# Chlorocebus sabaeus CETN2, Centrin 2

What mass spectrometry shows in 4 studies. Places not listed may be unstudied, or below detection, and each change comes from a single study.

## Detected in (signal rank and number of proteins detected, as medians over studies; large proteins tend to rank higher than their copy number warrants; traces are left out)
Vero E6 cells	no. 1500 of 5100 (2 studies, 350 to 2600)
Vero E6 cells (Chlorocebus sabaeus with Severe acute respiratory syndrome coronavirus 2)	no. 1500 of 4400 (3 studies, 710 to 2900)
COS-7 cells	no. 3400 of 7900 (1 study)

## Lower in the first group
Vero E6 African green monkey kidney cells | SARS-CoV-2 infection (24 h) vs mock | 1.4× (n=3)